Methylmalonic acid

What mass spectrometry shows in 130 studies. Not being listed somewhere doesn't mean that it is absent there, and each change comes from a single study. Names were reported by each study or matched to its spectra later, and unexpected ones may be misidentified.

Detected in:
- blood plasma (Homo sapiens)  18 studies
- blood serum (Homo sapiens)  7 studies
- feces (Homo sapiens)  7 studies
- blood plasma (Mus musculus)  7 studies
- liver (Mus musculus)  6 studies
- heart (Mus musculus)  5 studies
- blood serum (Mus musculus)  5 studies
- urine (Homo sapiens)  4 studies
- cultured cells (Saccharomyces cerevisiae)  3 studies
- skeletal muscle (Bos taurus)  2 studies
- liver (Homo sapiens)  2 studies
- feces (Mus musculus)  2 studies
- cecum (Mus musculus)  2 studies
- CD8+ T cells (Mus musculus)  2 studies
- bone marrow-derived macrophages (Mus musculus)  2 studies
- right ventricle (Rattus norvegicus)  2 studies
- aortic endothelial cells (Bos taurus)  1 study
- MDCK cells (Canis lupus familiaris)  1 study
- rumen liquid (Capreolus pygargus)  1 study
- rumen liquid (Cervus nippon)  1 study
- brain (Danio rerio)  1 study
- eye (Danio rerio)  1 study
- fin (Danio rerio)  1 study
- heart (Danio rerio)  1 study
- intestine (Danio rerio)  1 study
- liver (Danio rerio)  1 study
- muscle (Danio rerio)  1 study
- blood serum (Danio rerio)  1 study
- whole body (Drosophila melanogaster)  1 study
- head (Drosophila melanogaster)  1 study
- biofilm (Escherichia coli)  1 study
- pancreas (Homo sapiens)  1 study
- keratinocytes (Homo sapiens)  1 study
- melanoma cells (Homo sapiens)  1 study
- fibroblasts (Homo sapiens)  1 study
- prostate (Homo sapiens)  1 study
- foreskin (Homo sapiens)  1 study
- blood serum (Homo sapiens with Plasmodium falciparum)  1 study
- xenograft tumor (Homo sapiens with Mus musculus)  1 study
- fallopian tube epithelial cells (Homo sapiens)  1 study
- ovarian cancer cells (Homo sapiens)  1 study
- amniotic fluid (Homo sapiens)  1 study
- multiple myeloma cells (Homo sapiens)  1 study
- peripheral blood mononuclear cells (Homo sapiens)  1 study
- tumor-associated myeloid cells (Homo sapiens)  1 study
- glioblastoma cells (Homo sapiens)  1 study
- MDA-MB-468 cells (Homo sapiens)  1 study
- BT-474 cells (Homo sapiens)  1 study
- MIA PaCa-2 cells (Homo sapiens)  1 study
- vitreous humor (Homo sapiens)  1 study
- HEK293T cells (Homo sapiens)  1 study
- A-498 cells (Homo sapiens)  1 study
- UMRC-2 cells (Homo sapiens)  1 study
- UMRC-6 cells (Homo sapiens)  1 study
- cerebral cortex (Homo sapiens)  1 study
- lymphoblastoid cell lines (Homo sapiens)  1 study
- MDA-MB-231 cells (Homo sapiens)  1 study
- PC-3 cells (Homo sapiens)  1 study
- liver (Macaca fascicularis)  1 study
- blood serum (Macaca fascicularis)  1 study
- hepatic portal vein serum (Macaca fascicularis)  1 study
- pupa (Megachile rotundata)  1 study
- placenta (Mus musculus)  1 study
- cecal contents (Mus musculus with Bacteroides thetaiotaomicron with Clostridium sporogenes with Escherichia coli)  1 study
- cecal contents (Mus musculus with Bacteroides thetaiotaomicron with Clostridium sporogenes with Escherichia coli with Clostridioides difficile)  1 study
- blood plasma (Mus musculus with Plasmodium chabaudi)  1 study
- podocytes (Mus musculus)  1 study
- kidney (Mus musculus)  1 study
- cecum (Mus musculus with Escherichia coli)  1 study
- hematopoietic stem and progenitor cells (Mus musculus)  1 study
- heart ventricle (Mus musculus)  1 study
- skeletal muscle (Mus musculus)  1 study
- subcutaneous adipose tissue (Mus musculus)  1 study
- cerebral cortex (Mus musculus)  1 study
- spleen B cells (Mus musculus)  1 study
- tumor-associated myeloid cells (Mus musculus)  1 study
- cultured kidney cells (Mus musculus)  1 study
- colon contents (Mus musculus)  1 study
- blood (Mus musculus)  1 study
- cecal contents (Mus musculus)  1 study
- colon mucosa (Mus musculus)  1 study
- extraocular muscle (Mus musculus)  1 study
- quadriceps muscle (Mus musculus)  1 study
- microglia (Mus musculus)  1 study
- brain (Mus musculus)  1 study
- feces (Mus musculus with Limosilactobacillus reuteri)  1 study
- bronchoalveolar lavage fluid (Mus musculus)  1 study
- extensor digitorum longus muscle (Mus musculus)  1 study
- soleus muscle (Mus musculus)  1 study
- gastrocnemius muscle (Mus musculus)  1 study
- small cell lung cancer cells (Mus musculus)  1 study
- T cells (Mus musculus)  1 study
- cortex (Mus musculus)  1 study
- hippocampus (Mus musculus)  1 study
- colon (Mus musculus)  1 study
- rumen fluid (Ovis aries)  1 study
- rumen liquid (Ovis aries)  1 study
- hippocampus (Rattus norvegicus)  1 study
- urine (Rattus norvegicus)  1 study
- cerebrospinal fluid (Rattus norvegicus)  1 study
- cerebral cortex (Rattus norvegicus)  1 study
- blood plasma (Rattus norvegicus)  1 study
- bone mesenchymal stem cells (Rattus norvegicus)  1 study
- blood plasma (Tamiasciurus hudsonicus)  1 study
- tadpole (Xenopus tropicalis)  1 study
- cecal microbiota (microbial community)  1 study
- feces (microbial community with Homo sapiens)  1 study

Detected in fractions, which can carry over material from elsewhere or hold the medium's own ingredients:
- cardiac fibroblasts, culture medium (Homo sapiens)  1 study
- culture medium (Mus musculus)  1 study
- cultured cells, culture medium (Veillonella parvula)  1 study
- reactor water, culture medium (microbial community)  1 study

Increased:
- immediately after sprint-interval exercise vs before exercise [blood plasma of untrained adult men in the sprint-interval exercise arm]: 2.6x (n=10)
- immediately after race walk vs before race walk [serum of male student race-walking athletes]: 2x (n=19)
- 5 mM dimethylmalonate vs untreated [human BT-474 breast cancer cells (intracellular metabolites)]: 24x (n=3)
- 40 uM Fasnall plus 5 mM dimethylmalonate vs 40 uM Fasnall alone [human BT-474 breast cancer cells (intracellular metabolites)]: 9.3x (n=3)
- 24 h fasting vs fed, in neuron-specific Depdc5 knockout mice [cerebral cortex of 6-9 week old mice]: 1.6x (n=10)
- 4 h methionine removal vs 0 h (methionine-supplemented) [met6 knockout Saccharomyces cerevisiae CEN.PK cells]: 2.3x (n=3)
- 15 h methionine removal vs 0 h (methionine-supplemented) [met6 knockout Saccharomyces cerevisiae CEN.PK cells]: 2.4x (n=3)

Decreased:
- convalescent COVID-19 with rapidly faded antibodies vs healthy [blood plasma of adult humans]: 1.6x (n=30)
- acid-etched titanium vs plain titanium [primary bone mesenchymal stem cells of young male rats cultured on titanium substrates]: 1.9x (n=3)
- medium dose tempol vs control [gut microbiota isolated from the cecal contents of 6-week-old male C57BL/6J mice, incubated in vitro under anaerobic conditions]: 1.7x (n=6)
- high dose tempol vs control [gut microbiota isolated from the cecal contents of 6-week-old male C57BL/6J mice, incubated in vitro under anaerobic conditions]: 1.8x (n=6)
- Noxa knockdown vs control lentivirus [human cultured cells stably transduced with lentivirus]: 1.8x (n=3)
- Ift88 knockout vs Ift88 rescue [mouse Ift88-null kidney cells]: 2x (n=6)
- medium after 10 h of activated T cell culture vs blank medium at 10 h [culture medium conditioned by activated mouse OT-I CD8+ T cells vs cell culture medium without cells, incubated for 10 h]: 1.5x (n=3)
- anoxia (0.1% O2) vs hypoxia (2% O2) [human HCT-116 colorectal cancer cells, aqueous-phase metabolite extract]: 1.8x (n=10)
- SDHB knockout vs wild type [human HEK293T cells]: 5.4x (n=6)
- UQCRC1 knockout vs wild type [human HEK293T cells]: 4.7x (n=6)
- antimicrobials vs untreated control [liver of adult zebrafish]: 2.6x (n=8)
- ASCL1-high neuroendocrine floaters vs ASCL1-low non-neuroendocrine stickers [small cell lung cancer cells derived from Rb1/Trp53 floxed (RP) mouse tumours]: 12x (n=10)
- SLC1A1 knockout vs non-targeting control guide [human UMRC-6 clear cell renal carcinoma cells expressing CRISPR guides]: 1.6x (n=3)